# GSH1 Glutamate--cysteine ligase in Saccharomyces cerevisiae [P32477]

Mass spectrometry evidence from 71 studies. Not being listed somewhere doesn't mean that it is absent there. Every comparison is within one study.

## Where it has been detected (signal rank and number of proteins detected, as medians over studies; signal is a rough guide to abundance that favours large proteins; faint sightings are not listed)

* cultured cells	#1200 of 3300 (67 studies, middle half 890 to 1500)

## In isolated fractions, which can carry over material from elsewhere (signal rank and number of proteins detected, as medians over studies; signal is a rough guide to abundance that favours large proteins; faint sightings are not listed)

* cultured cells, soluble fraction	#640 of 2700 (1 study)
* cultured cells, chromatin	#890 of 4000 (1 study)

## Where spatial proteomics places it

* cytosol	yeast cells

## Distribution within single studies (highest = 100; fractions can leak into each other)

* fractions of cultured cells: whole 100, carbonate-washed membranes 43, ER membranes, Rtn1 immunoisolation 37, crude membranes 29

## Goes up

* nitrogen limitation (C/N 30) vs carbon limitation, in Saccharomyces cerevisiae chemostat cultures at dilution rate 0.2 per hour: 1.3x (n=2)
* nitrogen limitation (C/N 50) vs carbon limitation, in Saccharomyces cerevisiae chemostat cultures at dilution rate 0.2 per hour: 1.4x (n=2)
* Zeocin vs untreated, in wild-type cells, in chromatin fraction of alpha-factor G1-arrested Saccharomyces cerevisiae cells: 1.4x (n=3)
* Hsf1 depletion with Msn2/Msn4 deletion vs wild type, at 37 °C for 60 min, in Saccharomyces cerevisiae cells: quantified only in Mutant pellet 37C (n=3)
* 42 °C for 30 min vs 25 °C, control strain, in Saccharomyces cerevisiae anchor-away strain cells: 3.5x (n=3)
* 42 °C for 30 min vs 25 °C, Hsf1-depleted Msn2/4-deleted cells, in Saccharomyces cerevisiae anchor-away strain cells: 4.3x (n=3)
* Hsf1 depletion with Msn2/Msn4 deletion vs control strain, at 37 °C for 30 min, in Saccharomyces cerevisiae anchor-away strain cells: 2x (n=3)
* desiccated and rehydrated soluble fraction vs total lysate, in clarified lysate of Saccharomyces cerevisiae BY4742 cells from log-phase culture: 1.7x (n=3)

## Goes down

* 42 °C for 30 min vs 25 °C, in soluble fraction of Saccharomyces cerevisiae cultures: 1.5x (n=6)
* tryptophan-lacking vs tryptophan-containing medium, both in hydroxyurea, in ymr1∆ inp53∆ mutant Saccharomyces cerevisiae cells: 1.7x (n=3)
* 42 °C for 60 min vs 25 °C, Hsf1-depleted Msn2/4-deleted cells, in Saccharomyces cerevisiae cells: 2.6x (n=3)
* 10 h vs 0 h in sporulation medium, in diploid SK1 budding yeast cells: 1.8x (n=3)
* 41°C for 4 h vs 25°C, in wild-type, in Saccharomyces cerevisiae BY4741 cells grown in YPD: 2.2x (n=3)
* oleate vs glucose as carbon source, in whole cells of Saccharomyces cerevisiae strain BY4741: 4.9x (n=4)